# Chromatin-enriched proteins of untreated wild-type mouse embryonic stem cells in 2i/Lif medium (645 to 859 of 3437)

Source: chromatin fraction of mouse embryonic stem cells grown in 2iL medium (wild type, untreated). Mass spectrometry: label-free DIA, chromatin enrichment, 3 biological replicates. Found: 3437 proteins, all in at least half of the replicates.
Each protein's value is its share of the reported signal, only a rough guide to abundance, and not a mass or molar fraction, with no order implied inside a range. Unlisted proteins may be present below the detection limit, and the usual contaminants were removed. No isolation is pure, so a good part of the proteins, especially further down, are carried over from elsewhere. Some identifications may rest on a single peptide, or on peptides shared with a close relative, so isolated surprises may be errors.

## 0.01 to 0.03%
Gene,Protein,Known location
Aaas,Aladin,nucleus and nuclear pore complex
Abce1,ATP-binding cassette sub-family E member 1,cytoplasm and mitochondrion
Abcf1,ATP-binding cassette sub-family F member 1,cytoplasm and nucleus
Abcf2,ATP-binding cassette sub-family F member 2,
Acta2/Actc1/Acta1,"Actin, aortic smooth muscle",cytoplasm and cytoskeleton
Aebp2,Zinc finger protein AEBP2,nucleus
Aen,Apoptosis-enhancing nuclease,nucleus and nucleolus
Afg2a,ATPase family gene 2 protein homolog A,cytoplasm and mitochondrion
Apex1,DNA repair nuclease/redox regulator APEX1,nucleus and nucleolus
Arpc4,Actin-related protein 2/3 complex subunit 4,cytoplasm and cytoskeleton
Asns,Asparagine synthetase [glutamine-hydrolyzing],
Atad5,ATPase family AAA domain-containing protein 5,nucleus
Bcl7c,B-cell CLL/lymphoma 7 protein family member C,
Bcl9l,B-cell CLL/lymphoma 9-like protein,nucleus
Ccar1,Cell division cycle and apoptosis regulator protein 1,cytoplasm and perinuclear region
Ccdc71,Coiled-coil domain-containing protein 71,
Cct8,T-complex protein 1 subunit theta,cytoplasm and cytoskeleton
Cdc6,Cell division control protein 6 homolog,nucleus and cytoplasm
Cdca2,Cell division cycle-associated protein 2,nucleus
Cdk9,Cyclin-dependent kinase 9,nucleus and cytoplasm
Cenpc,Centromere protein C,nucleus and chromosome
Cggbp1,CGG triplet repeat-binding protein 1,nucleus
Chd7,Chromodomain-helicase-DNA-binding protein 7,nucleus
Cherp,Calcium homeostasis endoplasmic reticulum protein,cytoplasm and perinuclear region
Cpsf1,Cleavage and polyadenylation specificity factor subunit 1,nucleus and nucleoplasm
Cpsf2,Cleavage and polyadenylation specificity factor subunit 2,nucleus
Csnk1a1,Casein kinase I isoform alpha,cytoplasm and cytoskeleton
Csnk2a2,Casein kinase II subunit alpha',nucleus and cytoplasm
Ctbp2,C-terminal-binding protein 2,nucleus and synapse
Ctcf,Transcriptional repressor CTCF,nucleus and nucleoplasm
Ctnnd1,Catenin delta-1,cell junction and adherens junction
Cwc22,Pre-mRNA-splicing factor CWC22 homolog,nucleus
Ddx46,Probable ATP-dependent RNA helicase DDX46,nucleus and cajal body
Dhx8,ATP-dependent RNA helicase DHX8,nucleus
Dnajc9,DnaJ homolog subfamily C member 9,nucleus and cytoplasm
Dnmt1,DNA (cytosine-5)-methyltransferase 1,nucleus and cytoplasm
Dpf2,Zinc finger protein ubi-d4,nucleus and cytoplasm
Dppa5a,Developmental pluripotency-associated protein 5A,cytoplasm
Eef2,Elongation factor 2,cytoplasm and nucleus
Esco2,N-acetyltransferase ESCO2,nucleus and chromosome
Flnb,Filamin-B,cytoplasm and cell cortex
Get3,ATPase GET3,cytoplasm and endoplasmic reticulum
Gfap,Glial fibrillary acidic protein,cytoplasm
Gnb1,Guanine nucleotide-binding protein G(I)/G(S)/G(T) subunit beta-1,
H2bc26/H2bu2,Histone H2B type 3-B,nucleus and chromosome
Hic2,Hypermethylated in cancer 2 protein,nucleus
Hira,Protein HIRA,nucleus and pml body
Hspa1b/Hspa1a,Heat shock 70 kDa protein 1B,cytoplasm and cytoskeleton
Hspa4,Heat shock 70 kDa protein 4,cytoplasm
Irf2bpl,Probable E3 ubiquitin-protein ligase IRF2BPL,nucleus
Iws1,Protein IWS1 homolog,nucleus
Jade3,Protein Jade-3,
Jarid2,Protein Jumonji,nucleus
Kif2a,Kinesin-like protein KIF2A,cytoplasm and cytoskeleton
Kifc5b,Kinesin-like protein,
Kri1,Protein KRI1 homolog,
Luc7l3,Luc7-like protein 3,nucleus
Mga,MAX gene-associated protein,nucleus
Mlf2,Myeloid leukemia factor 2,cytoplasm and nucleus
Mphosph10,U3 small nucleolar ribonucleoprotein protein MPP10,nucleus and nucleolus
Mphosph8,M-phase phosphoprotein 8,nucleus and chromosome
Mta3,Metastasis-associated protein MTA3,nucleus and cytoplasm
Myl1,"Myosin light chain 1/3, skeletal muscle isoform",
Nes,Nestin,
Nipbl,Nipped-B-like protein,nucleus and chromosome
Nob1,RNA-binding protein NOB1,nucleus
Nop9,Nucleolar protein 9,
Nr0b1,Nuclear receptor subfamily 0 group B member 1,nucleus and cytoplasm
Nsd1,"Histone-lysine N-methyltransferase, H3 lysine-36 specific",nucleus and chromosome
Nxt2/Nxt1,NTF2-related export protein 2,nucleus and cytoplasm
Parn,Poly(A)-specific ribonuclease PARN,nucleus and cytoplasm
Parp2,Poly [ADP-ribose] polymerase 2,nucleus and chromosome
Patz1,POZ (BTB) and AT hook-containing zinc finger 1,nucleus
Phf14,PHD finger protein 14,nucleus and chromosome
Phrf1,PHD and RING finger domain-containing protein 1,
Plk1,Serine/threonine-protein kinase PLK1,nucleus and chromosome
Pnkp,Bifunctional polynucleotide phosphatase/kinase,nucleus
Polr1a,DNA-directed RNA polymerase I subunit RPA1,nucleus and nucleolus
Polr2h,"DNA-directed RNA polymerases I, II, and III subunit RPABC3",nucleus and nucleolus
Pop1,"Processing of 1, ribonuclease P/MRP family, (S. cerevisiae)",
Pphln1,Periphilin-1,nucleus and cytoplasm
Ppp1cb,Serine/threonine-protein phosphatase PP1-beta catalytic subunit,cytoplasm and nucleus
Ppp1r12a,Protein phosphatase 1 regulatory subunit 12A,cytoplasm and cytoskeleton
Ppp2ca,Serine/threonine-protein phosphatase 2A catalytic subunit alpha isoform,cytoplasm and nucleus
Prpf31,U4/U6 small nuclear ribonucleoprotein Prp31,nucleus and cajal body
Ptbp3,Polypyrimidine tract-binding protein 3,
Puf60,Poly(U)-binding-splicing factor PUF60,nucleus
Qki,KH domain-containing RNA-binding protein QKI,cytoplasm and nucleus
Rae1,mRNA export factor,cytoplasm and nucleus
Rbbp7,Histone-binding protein RBBP7,nucleus
Rbm15,RNA-binding protein 15,nucleus and nucleoplasm
Rbm17,Splicing factor 45,nucleus
Rbm5,RNA-binding protein 5,nucleus
Rc3h1,Roquin-1,cytoplasm and p-body
Rcor2,REST corepressor 2,nucleus
Rpl10l,Large ribosomal subunit protein uL16-like,cytoplasm
Rpl12,Large ribosomal subunit protein uL11,cytoplasm
Rpl21,Large ribosomal subunit protein eL21,cytoplasm and cytosol
Rpl37a,Large ribosomal subunit protein eL43,cytoplasm
Rprd1b,Regulation of nuclear pre-mRNA domain-containing protein 1B,nucleus
Rpsa,Small ribosomal subunit protein uS2,cell membrane and cytoplasm
Rrp36,Ribosomal RNA processing protein 36 homolog,nucleus and nucleolus
Rrp7a,Ribosomal RNA-processing protein 7 homolog A,nucleus and nucleolus
Sall1,Sal-like protein 1,nucleus
Sall3,Sal-like protein 3,nucleus
Samm50,Sorting and assembly machinery component 50 homolog,mitochondrion and cytoplasm
Sbno2,Protein strawberry notch homolog 2,
Scaf1,"Splicing factor, arginine/serine-rich 19",nucleus
Senp7,Sentrin-specific protease 7,cytoplasm
Sf3a3,Splicing factor 3A subunit 3,nucleus
Sgo2a,Shugoshin 2A,nucleus and chromosome
Skp1,S-phase kinase-associated protein 1,
Smndc1,Survival of motor neuron-related-splicing factor 30,nucleus and cajal body
Smpd4,Sphingomyelin phosphodiesterase 4,endoplasmic reticulum and Golgi
Spen,Msx2-interacting protein,nucleus
Srcap,Snf2-related CREBBP activator protein,
Sumo1,Small ubiquitin-related modifier 1,nucleus and cytoplasm
Supt6h,Transcription elongation factor SPT6,nucleus
Tcerg1,Transcription elongation regulator 1,nucleus
Tcf20,Transcription factor 20,nucleus
Tcf7l1,Transcription factor 7-like 1,nucleus
Tet1,Methylcytosine dioxygenase TET1,nucleus and chromosome
Thoc5,THO complex subunit 5 homolog,nucleus and cytoplasm
Tjp1,Tight junction protein 1,cell membrane and cell junction
Tjp2,Tight junction protein 2,cell junction and adherens junction
Tmem209,Transmembrane protein 209,membrane and nucleus
Tpm3,Tropomyosin alpha-3 chain,cytoplasm and cytoskeleton
Tra2b,Transformer-2 protein homolog beta,nucleus
Trrap,Transformation/transcription domain-associated protein,nucleus
Ttf1,Transcription termination factor 1,nucleus and nucleolus
Utp23,rRNA-processing protein UTP23 homolog,nucleus and nucleolus
Vdac2,Non-selective voltage-gated ion channel VDAC2,mitochondrion and membrane
Wdr76,WD repeat-containing protein 76,
Wdr82,WD repeat-containing protein 82,nucleus and chromosome
Wdr89,WD repeat-containing protein 89,
Ywhae,14-3-3 protein epsilon,nucleus and cytoplasm
Zc3h18,Zinc finger CCCH domain-containing protein 18,nucleus
Zdbf2,DBF4-type zinc finger-containing protein 2 homolog,
Zfp292,Zinc finger protein 292,nucleus
Znf106,Zinc finger protein 106,nucleus and nucleolus
Znf326,DBIRD complex subunit ZNF326,nucleus
Znf638,Zinc finger protein 638,nucleus

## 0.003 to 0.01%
Gene name,Description,Known location
A430005L14Rik,RIKEN cDNA A430005L14 gene,
Akr1a1,Aldo-keto reductase family 1 member A1,cytoplasm and cytosol
Atad3a,ATPase family AAA domain-containing protein 3A,mitochondrion
Baz2b,Bromodomain adjacent to zinc finger domain protein 2B,nucleus
Bud31,Protein BUD31 homolog,nucleus
Cad,Multifunctional protein CAD,cytoplasm and nucleus
Cdc40,Pre-mRNA-processing factor 17,nucleus
Cdc73,Parafibromin,nucleus
Cdk1,Cyclin-dependent kinase 1,nucleus and cytoplasm
Cenpp,Centromere protein P,nucleus and chromosome
Cenpu,Centromere protein U,cytoplasm and nucleus
Cfl1,Cofilin-1,nucleus and cytoplasm
Cobl,Protein cordon-bleu,cell membrane and cytoplasm
Crnkl1,Crooked neck-like protein 1,nucleus
Ctnna2,Catenin alpha-2,cell membrane and cytoplasm
Ddx31,ATP-dependent DNA helicase DDX31,nucleus and nucleolus
Ddx41,Probable ATP-dependent RNA helicase DDX41,nucleus and cytoplasm
Ddx50,ATP-dependent RNA helicase DDX50,nucleus and nucleolus
Dhx30,ATP-dependent RNA helicase DHX30,cytoplasm and mitochondrion
Dido1,Death-inducer obliterator 1,cytoplasm and nucleus
Dis3,Exosome complex exonuclease RRP44,cytoplasm and nucleus
Dmap1,DNA methyltransferase 1-associated protein 1,nucleus and cytoplasm
Ehmt1,Histone-lysine N-methyltransferase EHMT1,nucleus and chromosome
Eif2s3x,"Eukaryotic translation initiation factor 2 subunit 3, X-linked",cytoplasm and cytosol
Emd,Emerin,nucleus
Epop,Elongin BC and Polycomb repressive complex 2-associated protein,nucleus and chromosome
Fbxw11,F-box/WD repeat-containing protein 11,cytoplasm and nucleus
Flna,Filamin-A,cytoplasm and cell cortex
Gatad2b,Transcriptional repressor p66-beta,nucleus and chromosome
Gtf3c3,"General transcription factor IIIC, polypeptide 3",
Hadhb,"Trifunctional enzyme subunit beta, mitochondrial",mitochondrion and endoplasmic reticulum
Impdh2,Inosine-5'-monophosphate dehydrogenase 2,cytoplasm and nucleus
Llph,Protein LLP homolog,nucleus and nucleolus
Mad1l1,Mitotic spindle assembly checkpoint protein MAD1,nucleus and chromosome
Mdh2,"Malate dehydrogenase, mitochondrial",mitochondrion
Mecp2,Methyl-CpG-binding protein 2,nucleus
Mis18bp1,Mis18-binding protein 1,nucleus and chromosome
Mov10,Putative helicase MOV-10,cytoplasm and p-body
Nepro,Nucleolus and neural progenitor protein,nucleus and nucleolus
Nkrf,NF-kappa-B-repressing factor,nucleus and nucleolus
Nol12,Nucleolar protein 12,nucleus and nucleolus
Nono,Non-POU domain-containing octamer-binding protein,nucleus and nucleolus
Pabpc4,Polyadenylate-binding protein,
Palld,Palladin,cytoplasm and cytoskeleton
Pbrm1,Protein polybromo-1,nucleus
Pcm1,Pericentriolar material 1 protein,cytoplasm and cytoskeleton
Pgk1,Phosphoglycerate kinase 1,cytoplasm and cytosol
Plrg1,Pleiotropic regulator 1,nucleus
Prdx1,Peroxiredoxin-1,cytoplasm
Psrc1,Proline/serine-rich coiled-coil protein 1,cytoplasm and cytoskeleton
Rbm27,RNA-binding protein 27,cytoplasm and nucleus
Rbm3,RNA-binding protein 3,nucleus and cytoplasm
Rfc1,Replication factor C subunit 1,nucleus
Rnps1,RNA-binding protein with serine-rich domain 1,nucleus and cytoplasm
Rpl32,Large ribosomal subunit protein eL32,cytoplasm
Rps27l,Small ribosomal subunit protein eS27-like,
Rps28,Small ribosomal subunit protein eS28,cytoplasm and cytosol
Rreb1,Ras-responsive element-binding protein 1,nucleus
Smchd1,Structural maintenance of chromosomes flexible hinge domain-containing protein 1,chromosome
Snw1,SNW domain-containing protein 1,nucleus
Srbd1,S1 RNA-binding domain-containing protein 1,
Tbp,TATA-box-binding protein,nucleus
Tcp1,T-complex protein 1 subunit alpha,cytoplasm and cytosol
Tfap2a,Transcription factor AP-2-alpha,nucleus
Tfeb,Transcription factor EB,nucleus and cytoplasm
Trim71,E3 ubiquitin-protein ligase TRIM71,cytoplasm and p-body
Ttf2,Transcription termination factor 2,cytoplasm and nucleus
Usp36,Ubiquitin carboxyl-terminal hydrolase 36,nucleus and nucleolus
Utp14b,U3 small nucleolar RNA-associated protein 14 homolog B,nucleus and nucleolus
Vps72,Vacuolar protein sorting-associated protein 72 homolog,nucleus
Xab2,Pre-mRNA-splicing factor SYF1,nucleus
Zmym1,"Zinc finger, MYM domain containing 1",
Znf280c,Zinc finger protein 280C,nucleus